# Homo sapiens SLC6A1 – Sodium- and chloride-dependent GABA transporter 1

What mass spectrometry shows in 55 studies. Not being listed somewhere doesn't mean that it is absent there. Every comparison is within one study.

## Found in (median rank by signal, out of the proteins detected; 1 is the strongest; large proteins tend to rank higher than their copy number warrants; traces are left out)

- parietal cortex: #560 of 3700 (1 study)
- temporal cortex: #690 of 4800 (2 studies, 430 to 960)
- occipital cortex: #620 of 3800 (1 study)
- white matter: #970 of 6900 (1 study)
- substantia nigra: #900 of 4800 (3 studies, 650 to 2300)
- cerebellum: #880 of 3700 (5 studies, 660 to 1700)
- iPSC-derived cortical neurons: #1000 of 4600 (1 study)
- retina: #1200 of 4100 (2 studies, 1100 to 1300)
- perirhinal cortex: #1400 of 4900 (1 study)
- dentate gyrus: #1400 of 4900 (1 study)
- motor cortex: #1200 of 3000 (1 study)
- frontal cortex: #1400 of 3900 (4 studies, 800 to 2000)
- brain: #1500 of 4900 (4 studies, 740 to 2400)
- amygdala: #930 of 1700 (1 study)
- meninges: #1100 of 2400 (1 study)
- olfactory bulb: #1300 of 3300 (1 study)
- prefrontal cortex: #1600 of 5000 (2 studies, 690 to 2600)
- cerebral cortex: #1700 of 5500 (5 studies, 810 to 2100)
- brainstem: #1500 of 4000 (1 study)
- temporal lobe: #1500 of 3800 (1 study)
- entorhinal cortex: #1700 of 4800 (1 study)
- premotor cortex: #1600 of 3700 (1 study)
- CA1 region of hippocampus: #2000 of 5300 (1 study)
- medulla oblongata: #1600 of 2900 (1 study)
- high-grade glioma: #2200 of 4600 (1 study)
- dorsolateral prefrontal cortex: #1900 of 2800 (1 study)
- liver: #3300 of 5800 (4 studies, 2700 to 4100)
- hippocampal graft (Homo sapiens with Mus musculus): #4000 of 7600 (1 study)
- hepatocytes: #3300 of 5200 (2 studies, 3200 to 3400)

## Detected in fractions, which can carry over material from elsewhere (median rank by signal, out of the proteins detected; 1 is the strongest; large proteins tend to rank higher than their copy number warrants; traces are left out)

- cerebral cortex, synaptosomes: #140 of 840 (1 study)
- prefrontal cortex, extracellular vesicles: #160 of 820 (1 study)
- cerebral cortex, microvessels: #480 of 6100 (1 study)
- cerebrospinal fluid, extracellular vesicles: #140 of 470 (1 study)
- angular gyrus, sarkosyl-insoluble fraction: #650 of 7500 (1 study)
- prefrontal cortex, large extracellular vesicles: #260 of 1100 (1 study)
- hippocampus, extracellular vesicles: #250 of 870 (1 study)
- middle frontal gyrus, membranes: #410 of 1700 (1 study)
- brain white matter, myelin: #680 of 4600 (1 study)
- spinal cord, synaptoneurosomes: #760 of 5500 (1 study)
- white matter, extracellular vesicles: #740 of 3500 (1 study)
- cerebral cortex, synaptoneurosomes: #1100 of 5400 (1 study)
- angular gyrus, Sarkosyl-soluble fraction: #1000 of 4000 (1 study)

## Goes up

- term vs second trimester gestation, in extracellular vesicles isolated from human amniotic fluid: 6.5-fold (n=6)
- 14 days of differentiation (PBS) vs undifferentiated, in human neural stem cells differentiated in culture for 14 days vs human neural stem cells in culture: quantified only in PBS (n=3)
- Alzheimer's disease (Braak 4-6) vs non-demented controls (Braak 0-3), in frontal cortex tissue homogenates from human donors: 1.8-fold (n=30)
- hepatocellular carcinoma vs intrahepatic cholangiocarcinoma on normal liver, in fresh-frozen tumour tissue from patients with liver or bile duct cancers: 9.1-fold (n=6)
- CKD stage 5 vs CKD stage 1, in urine of adult people: 2.8-fold (n=9)

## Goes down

- development group (neonates and infants) vs children and adults, in brain microvessels isolated from post-mortem human cortex: 1.9-fold (n=10)
- diclofenac (6 h) vs untreated, in primary human hepatocytes in culture: 1.6-fold (n=3)

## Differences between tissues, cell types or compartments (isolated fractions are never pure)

- density fraction 8 vs fraction 1, in extracellular vesicles isolated by density gradient from postmortem brain tissue of individuals with Alzheimer's disease: 1.7-fold lower (n=5)
- isolated cerebral vessels vs bulk cortical tissue, in cortical brain tissue of healthy adult humans: 2-fold higher (n=4)